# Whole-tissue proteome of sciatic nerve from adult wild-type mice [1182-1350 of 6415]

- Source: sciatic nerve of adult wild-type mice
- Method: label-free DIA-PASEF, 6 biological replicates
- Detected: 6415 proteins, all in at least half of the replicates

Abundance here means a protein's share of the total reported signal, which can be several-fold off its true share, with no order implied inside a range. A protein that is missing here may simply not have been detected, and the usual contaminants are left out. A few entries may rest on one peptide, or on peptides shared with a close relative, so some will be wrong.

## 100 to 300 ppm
symbol	accession	name
Aacs	Q9D2R0	Acetoacetyl-CoA synthetase
Aamdc	Q8R0P4	Mth938 domain-containing protein
Abcb9	Q9JJ59	ABC-type oligopeptide transporter ABCB9
Abhd14b	Q8VCR7	Putative protein-lysine deacylase ABHD14B
Abi1	Q8CBW3	Abl interactor 1
Acadvl	P50544	Very long-chain specific acyl-CoA dehydrogenase, mitochondrial
Adss1	P28650	Adenylosuccinate synthetase isozyme 1
Aldh1l1	Q8R0Y6	Cytosolic 10-formyltetrahydrofolate dehydrogenase
Alyref	O08583	THO complex subunit 4
Amph	Q7TQF7	Amphiphysin
Ank3	G5E8K5	Ankyrin-3
Anp32b	Q9EST5	Acidic leucine-rich nuclear phosphoprotein 32 family member B
Anxa4/Anxa6	P97429	Annexin A4
Aprt	P08030	Adenine phosphoribosyltransferase
Arpc1a	Q9R0Q6	Actin-related protein 2/3 complex subunit 1A
Ca1	P13634	Carbonic anhydrase 1
Cab39	Q06138	Calcium-binding protein 39
Card19	Q9D1I2	Caspase recruitment domain-containing protein 19
Cbr3	Q8K354	Carbonyl reductase [NADPH] 3
Cd44	P15379	CD44 antigen
Cep170	Q6A065	Centrosomal protein of 170 kDa
Ces1d	Q8VCT4	Carboxylesterase 1D
Cfap410	Q8C6G1	Cilia- and flagella-associated protein 410
Chmp6	P0C0A3	Charged multivesicular body protein 6
Ckap4	Q8BMK4	Cytoskeleton-associated protein 4
Cnpy2	Q9QXT0	Protein canopy homolog 2
Commd7	Q8BG94	COMM domain-containing protein 7
Cox6b1	P56391	Cytochrome c oxidase subunit 6B1
Cpt2	P52825	Carnitine O-palmitoyltransferase 2, mitochondrial
Cspg4	Q8VHY0	Chondroitin sulfate proteoglycan 4
Cttn	Q60598	Src substrate cortactin
Cul4b	A2A432	Cullin-4B
Cul5	Q9D5V5	Cullin-5
Ddx39a/Ddx39b	Q8VDW0	ATP-dependent RNA helicase DDX39A
Dhrs1	Q99L04	Dehydrogenase/reductase SDR family member 1
Dhx9	O70133	ATP-dependent RNA helicase A
Dnajb4	Q9D832	DnaJ homolog subfamily B member 4
Dnajc5	P60904	DnaJ homolog subfamily C member 5
Dync1i2	O88487	Cytoplasmic dynein 1 intermediate chain 2
Dync1li2	Q6PDL0	Cytoplasmic dynein 1 light intermediate chain 2
Efhd1/Efhd2	Q9D4J1	EF-hand domain-containing protein D1
Ehhadh	Q9DBM2	Peroxisomal bifunctional enzyme
Eif1a/Eif1ax	Q60872	Eukaryotic translation initiation factor 1A
Eif3c	Q8R1B4	Eukaryotic translation initiation factor 3 subunit C
Eif5	P59325	Eukaryotic translation initiation factor 5
Erp29	P57759	Endoplasmic reticulum resident protein 29
Esyt1	Q3U7R1	Extended synaptotagmin-1
Exoc7	O35250	Exocyst complex component 7
Fam169a	Q5XG69	Soluble lamin-associated protein of 75 kDa
Fbl	P35550	rRNA 2'-O-methyltransferase fibrillarin
Fkbp1b	Q9Z2I2	Peptidyl-prolyl cis-trans isomerase FKBP1B
Flii	Q9JJ28	Protein flightless-1 homolog
Fmo1	P50285	Flavin-containing monooxygenase 1
Fus	P56959	RNA-binding protein FUS
Fxyd1	Q9Z239	Phospholemman
Galm	Q8K157	Galactose mutarotase
Gamt	O35969	Guanidinoacetate N-methyltransferase
Gda	Q9R111	Guanine deaminase
Gdap1l1	Q8VE33	Ganglioside-induced differentiation-associated protein 1-like 1
Glrx	Q9QUH0	Glutaredoxin-1
Gpd2	Q64521	Glycerol-3-phosphate dehydrogenase, mitochondrial
Gpm6a	P35802	Neuronal membrane glycoprotein M6-a
Gps1	Q99LD4	COP9 signalosome complex subunit 1
Grb14	Q9JLM9	Growth factor receptor-bound protein 14
Gstk1	Q9DCM2	Glutathione S-transferase kappa 1
Gstz1	Q9WVL0	Maleylacetoacetate isomerase
Hibadh	Q99L13	3-hydroxyisobutyrate dehydrogenase, mitochondrial
Hpca/Hpcal1	P84075	Neuron-specific calcium-binding protein hippocalcin
Hsd17b12	O70503	Very-long-chain 3-oxoacyl-CoA reductase
Hsd17b4	P51660	Peroxisomal multifunctional enzyme type 2
Idi1	P58044	Isopentenyl-diphosphate Delta-isomerase 1
Iqgap1	Q9JKF1	Ras GTPase-activating-like protein IQGAP1
Isoc1	Q91V64	Isochorismatase domain-containing protein 1
Itpa	Q9D892	Inosine triphosphate pyrophosphatase
Kank2	Q8BX02	KN motif and ankyrin repeat domain-containing protein 2
Kcnab2	P62482	Voltage-gated potassium channel subunit beta-2
Kdr/Mapk1/Mapk3/…	P35918	Vascular endothelial growth factor receptor 2
Khdrbs1	Q60749	KH domain-containing, RNA-binding, signal transduction-associated protein 1
Khsrp	Q3U0V1	Far upstream element-binding protein 2
Kif1a/Kif1b/Kif1c	P33173	Kinesin-like protein KIF1A
Lamp2	P17047	Lysosome-associated membrane glycoprotein 2
Map2k4	P47809	Dual specificity mitogen-activated protein kinase kinase 4
Map7d1	A2AJI0	MAP7 domain-containing protein 1
Mapk8ip3/Spag9	Q9ESN9	C-Jun-amino-terminal kinase-interacting protein 3
Mapre2	Q8R001	Microtubule-associated protein RP/EB family member 2
Mat2b	Q99LB6	Methionine adenosyltransferase 2 subunit beta
Mdp1	Q9D967	Magnesium-dependent phosphatase 1
Mfap5	Q9QZJ6	Microfibrillar-associated protein 5
Mob1a/Mob1b	Q921Y0	MOB kinase activator 1A
Mtch1	Q791T5	Mitochondrial carrier homolog 1
Myh3/Myh8	P13541	Myosin-3
Mylk	Q6PDN3	Myosin light chain kinase, smooth muscle
Myo1d	Q5SYD0	Unconventional myosin-Id
Nans	Q99J77	N-acetylneuraminate-9-phosphate synthase
Ncdn	Q9Z0E0	Neurochondrin
Ndufa10	Q99LC3	NADH dehydrogenase [ubiquinone] 1 alpha subcomplex subunit 10, mitochondrial
Ndufa2	Q9CQ75	NADH dehydrogenase [ubiquinone] 1 alpha subcomplex subunit 2
Ndufa9	Q9DC69	NADH dehydrogenase [ubiquinone] 1 alpha subcomplex subunit 9, mitochondrial
Ndufb11	O09111	NADH dehydrogenase [ubiquinone] 1 beta subcomplex subunit 11, mitochondrial
Ndufb3	Q9CQZ6	NADH dehydrogenase [ubiquinone] 1 beta subcomplex subunit 3
Ndufs4	Q9CXZ1	NADH dehydrogenase [ubiquinone] iron-sulfur protein 4, mitochondrial
Nedd4	P46935	E3 ubiquitin-protein ligase NEDD4
Nono	Q99K48	Non-POU domain-containing octamer-binding protein
Npc2	Q9Z0J0	NPC intracellular cholesterol transporter 2
Npm1	Q61937	Nucleophosmin
Nqo2	Q9JI75	Ribosyldihydronicotinamide dehydrogenase [quinone]
Obscn	A2AAJ9	Obscurin
Odr4	Q4PJX1	Protein odr-4 homolog
Oxr1	Q4KMM3	Oxidation resistance protein 1
Oxsr1	Q6P9R2	Serine/threonine-protein kinase OSR1
Pa2g4	P50580	Proliferation-associated protein 2G4
Pabpc1	P29341	Polyadenylate-binding protein 1
Pacs1	Q8K212	Phosphofurin acidic cluster sorting protein 1
Pdlim7	Q3TJD7	PDZ and LIM domain protein 7
Pfkfb2	P70265	6-phosphofructo-2-kinase/fructose-2,6-bisphosphatase 2
Pgm3	Q9CYR6	Phosphoacetylglucosamine mutase
Plpp3	Q99JY8	Phospholipid phosphatase 3
Plscr3	Q9JIZ9	Phospholipid scramblase 3
Pnpt1	Q8K1R3	Polyribonucleotide nucleotidyltransferase 1, mitochondrial
Por	P37040	NADPH--cytochrome P450 reductase
Ppm1b	P36993	Protein phosphatase 1B
Ppp1ca/Ppp1cb/Ppp1cc	P62137	Serine/threonine-protein phosphatase PP1-alpha catalytic subunit
Ppp2r2a	Q6P1F6	Serine/threonine-protein phosphatase 2A 55 kDa regulatory subunit B alpha isoform
Prkar1a	Q9DBC7	cAMP-dependent protein kinase type I-alpha regulatory subunit
Psma3	O70435	Proteasome subunit alpha type-3
Psmb2	Q9R1P3	Proteasome subunit beta type-2
Psmb5	O55234	Proteasome subunit beta type-5
Psmc5	P62196	26S proteasome regulatory subunit 8
Psme1	P97371	Proteasome activator complex subunit 1
Psmf1	Q8BHL8	Proteasome inhibitor PI31 subunit
Rbbp4/Rbbp7	Q60972	Histone-binding protein RBBP4
Rcn1	Q05186	Reticulocalbin-1
Rpl7	P14148	Large ribosomal subunit protein uL30
Rps15	P62843	Small ribosomal subunit protein uS19
Rtkn	Q8C6B2	Rhotekin
Rtn1	Q8K0T0	Reticulon-1
Sacm1l	Q9EP69	Phosphatidylinositol-3-phosphatase SAC1
Sdhb	Q9CQA3	Succinate dehydrogenase [ubiquinone] iron-sulfur subunit, mitochondrial
Serbp1	Q9CY58	SERPINE1 mRNA-binding protein 1
Setd7	Q8VHL1	Histone-lysine N-methyltransferase SETD7
Sfpq	Q8VIJ6	Splicing factor, proline- and glutamine-rich
Sipa1l1	Q8C0T5	Signal-induced proliferation-associated 1-like protein 1
Slc12a2	P55012	Solute carrier family 12 member 2
Slc7a5	Q9Z127	Large neutral amino acids transporter small subunit 1
Snap91	Q61548	Clathrin coat assembly protein AP180
Snrpd3	P62320	Small nuclear ribonucleoprotein Sm D3
Snx1	Q9WV80	Sorting nexin-1
Snx3	O70492	Sorting nexin-3
Srm	Q64674	Spermidine synthase
Stk39	Q9Z1W9	STE20/SPS1-related proline-alanine-rich protein kinase
Sugt1	Q9CX34	Protein SGT1 homolog
Svip	Q3UZP4	Small VCP/p97-interacting protein
Tbcd	Q8BYA0	Tubulin-specific chaperone D
Tigar	Q8BZA9	Fructose-2,6-bisphosphatase TIGAR
Tjp1	P39447	Tight junction protein 1
Tle3	Q08122	Transducin-like enhancer protein 3
Tln2	Q71LX4	Talin-2
Tmod3	Q9JHJ0	Tropomodulin-3
Tomm22	Q9CPQ3	Mitochondrial import receptor subunit TOM22 homolog
Tpd52l2	Q9CYZ2	Tumor protein D54
Trnt1	Q8K1J6	CCA tRNA nucleotidyltransferase 1, mitochondrial
Ttc7b	E9Q6P5	Tetratricopeptide repeat protein 7B
Txndc5	Q91W90	Thioredoxin domain-containing protein 5
Ufc1	Q9CR09	Ubiquitin-fold modifier-conjugating enzyme 1
Ugt1a6	Q64435	UDP-glucuronosyltransferase 1A6
Usp14	Q9JMA1	Ubiquitin carboxyl-terminal hydrolase 14
Vps26b	Q8C0E2	Vacuolar protein sorting-associated protein 26B
Vps29	Q9QZ88	Vacuolar protein sorting-associated protein 29
Ybx1	P62960	Y-box-binding protein 1